Rattus norvegicus Immt (MICOS complex subunit Mic60) [Q3KR86]

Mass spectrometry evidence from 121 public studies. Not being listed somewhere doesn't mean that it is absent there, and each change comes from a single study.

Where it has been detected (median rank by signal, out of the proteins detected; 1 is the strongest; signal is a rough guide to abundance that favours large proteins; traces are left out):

• spermatocytes; #52 of 4300 (1 study)
• lateral septum; #58 of 3800 (1 study)
• left ventricle; #76 of 5400 (1 study)
• spermatids; #72 of 4200 (1 study)
• Sertoli cells; #92 of 4400 (1 study)
• neurointermediate lobe of pituitary; #120 of 7400 (2 studies)
• heart ventricle; #69 of 2100 (1 study)
• cardiomyocyte-neuron co-culture; #80 of 2500 (1 study)
• medial prefrontal cortex; #110 of 4500 (1 study)
• left atrium; #130 of 5600 (1 study)
• right ventricle; #98 of 3200 (2 studies, 88 to 110)
• right atrium; #130 of 5700 (1 study)
• medial amygdala; #160 of 4500 (1 study)
• R28 cells; #160 of 4200 (1 study)
• kidney tubules; #200 of 5900 (1 study)
• biotube graft; #110 of 1600 (1 study)
• cerebellar white matter; #190 of 4900 (1 study)
• glomerulus; #230 of 6200 (1 study)
• cerebellum molecular layer; #210 of 5100 (1 study)
• heart; #140 of 2100 (13 studies, middle half 85 to 190)
• hippocampus; #200 of 4000 (11 studies, middle half 120 to 230)
• neocortex; #180 of 3300 (1 study)
• cardiomyocytes; #200 of 3500 (4 studies, 86 to 420)
• ependymal cells; #120 of 1100 (1 study)
• heart left ventricle; #200 of 3100 (4 studies, 51 to 210)
• INS-1 832/13 cells; #210 of 3200 (1 study)
• INS-1 cells; #260 of 5000 (1 study)
• bone marrow mesenchymal stromal cells; #320 of 7300 (1 study)
• atrial cardiomyocytes; #250 of 4400 (1 study)
• cortical neurons; #220 of 3300 (2 studies, 180 to 260)
• INS-1E cells; #310 of 6300 (2 studies, 150 to 470)
• NR8383 cells; #250 of 3700 (2 studies, 200 to 300)
• RCS cells; #250 of 3400 (1 study)
• frontal cortex; #360 of 5800 (2 studies, 190 to 530)
• kidney; #310 of 4000 (6 studies, 240 to 360)
• muscle; #190 of 1400 (1 study)
• brain; #280 of 2800 (7 studies, 180 to 420)
• primitive heart tube; #440 of 7100 (1 study)
• skeletal muscle; #280 of 2600 (2 studies, 200 to 360)
• cochlea; #260 of 2000 (1 study)
• spinal dorsal horn; #240 of 1700 (1 study)
• gastrocnemius muscle; #120 of 400 (1 study)
• oligodendrocyte precursor cells; #350 of 3400 (1 study)
• nucleus accumbens; #460 of 5900 (2 studies, 110 to 820)
• submandibular gland; #410 of 4700 (1 study)
• cerebral cortex; #410 of 3900 (1 study)
• visual cortex; #290 of 1900 (1 study)
• NR8383 macrophages; #240 of 1300 (1 study)
• prostate; #420 of 3900 (1 study)
• plantaris muscle; #230 of 1100 (1 study)
• heart primordium; #610 of 7200 (1 study)
• testis; #430 of 3000 (4 studies, 340 to 500)
• colon; #360 of 1800 (1 study)
• liver; #480 of 3300 (13 studies, middle half 470 to 620)
• retina; #160 of 350 (1 study)
• trigeminal ganglion; #600 of 4800 (1 study)
• cultured neuronal cells; #750 of 6300 (1 study)
• cardiac fibroblasts; #500 of 2800 (1 study)
• liver microtissues; #300 of 880 (1 study)
• spinal cord; #750 of 5500 (4 studies, 220 to 1700)
• astrocytes; #530 of 2200 (2 studies, 510 to 550)
• blood; #430 of 1400 (1 study)
• lung; #840 of 5100 (3 studies, 490 to 940)
• ovary; #590 of 2400 (1 study)
• tibialis anterior muscle; #320 of 640 (1 study)
• spleen; #690 of 2600 (1 study)
• PC12 cells; #840 of 3600 (1 study)
• skin; #450 of 780 (1 study)
• C6 cells; #530 of 1100 (2 studies, 450 to 620)
• thymus; #1100 of 3800 (1 study)
• primary hepatocytes; #1100 of 2200 (1 study)

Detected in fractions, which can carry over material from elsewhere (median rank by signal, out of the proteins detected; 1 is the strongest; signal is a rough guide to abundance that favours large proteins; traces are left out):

• right ventricle, mitochondria; #15 of 2500 (1 study)
• L6 myoblasts, membranes; #27 of 6200 (1 study)
• heart, mitochondria; #18 of 790 (1 study)
• INS-1E cells, nucleus; #66 of 9300 (1 study)
• frontal cortex, synaptosomes; #96 of 6700 (1 study)
• spermatids, manchette; #51 of 1700 (1 study)
• prefrontal cortex, synaptosomes; #55 of 1800 (1 study)
• hippocampus, synaptosomes; #64 of 2100 (1 study)
• forebrain, postsynaptic density lattice; #30 of 360 (1 study)
• kidney, mitochondria; #55 of 810 (1 study)
• cultured neurons, membranes; #110 of 2300 (1 study)
• striatum, membranes; #120 of 2400 (1 study)
• hippocampus, synaptoneurosomes; #170 of 3800 (1 study)
• INS-1E cells, membranes; #420 of 9300 (1 study)
• liver, microsomes; #830 of 5400 (1 study)

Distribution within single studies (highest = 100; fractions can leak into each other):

• left ventricle 100, right ventricle 61, left atrium 36, right atrium 32
• heart 100, skeletal muscle 47, kidney 32, brain 24, down to lung 5
• kidney 100, skeletal muscle 81, testis 55, lung 23
• fractions of INS-1E cells: nucleus 100, membranes 13, whole 10, cytoplasm 1

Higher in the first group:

• angiotumoroids of primary rat breast tumor cells co-cultured with adipose-derived microvascular fragments in low-attachment culture vs spheroids of primary rat breast tumor cells grown in low-attachment culture; angiotumoroid (tumor cells plus microvascular fragments) vs tumor cell spheroid: 1.7× (n=4)

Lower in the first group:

• neonatal rat ventricular myocytes in culture; Tbx18 transduction vs GFP transduction: 1.4× (n=5)

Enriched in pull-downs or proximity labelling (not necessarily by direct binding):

• anti-HA pull-downs from rat INS-1E cells; catalytically inactive Tent5a M1 pull-down vs uninduced control pull-down: 3× (n=4)
• RFP-Trap pull-downs from neonatal rat ventricular myocytes; PDE2A2-mCherry pull-down vs mCherry alone: 9.9× (n=3)
• RFP-Trap pull-downs from neonatal rat ventricular myocytes; PDE3A1-mCherry pull-down vs mCherry alone: 5.7× (n=3)
• RFP-Trap pull-downs from neonatal rat ventricular myocytes; PDE3A2-mCherry pull-down vs mCherry alone: 3.4× (n=3)

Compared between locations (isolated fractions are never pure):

• Rattus norvegicus; brain vs liver: 1.6× higher (n=3)
• Rattus norvegicus INS-1E cells; cytoplasm vs total lysate: 54× lower (n=3)
• Rattus norvegicus INS-1E cells; nucleus vs total lysate: 9.3× higher (n=3)
• Rattus norvegicus; kidney vs lung: 6.5× higher (n=8, technical repeats)
• Rattus norvegicus; kidney vs liver: 1.8× higher (n=3)
• Rattus norvegicus; tubules vs glomeruli, after ex vivo perifusion: 1.6× higher (n=3)
• heart tissue of rats; left atrium vs left ventricle: 2.7× lower (n=3)
• Rattus norvegicus; lung vs kidney: 4.5× lower (n=4)
• Rattus norvegicus; skeletal muscle vs liver, both fresh frozen: 6.2× higher (n=4)
• heart tissue of rats; right atrium vs right ventricle: 1.8× lower (n=3)
• Rattus norvegicus; testis vs liver, both fresh frozen: 2.3× higher (n=4)
• Rattus norvegicus; testis vs kidney: 1.8× lower (n=4)